Toxoplasma gondii Transmembrane protein (TGGT1_241240) [transcript=TGGT1_241240-t26_1]

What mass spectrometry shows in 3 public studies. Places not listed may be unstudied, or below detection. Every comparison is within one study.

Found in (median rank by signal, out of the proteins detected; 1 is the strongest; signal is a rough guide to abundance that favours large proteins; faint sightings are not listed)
- cultured cells — rank 1600 of 2600 (1 study)
- tachyzoites — rank 2300 of 4800 (2 studies, 2000 to 2600)

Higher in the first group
- Toxoplasma gondii GT1 tachyzoites purified from infected human foreskin fibroblast cultures; iron depletion (deferoxamine) vs control: 2.3x (n=3)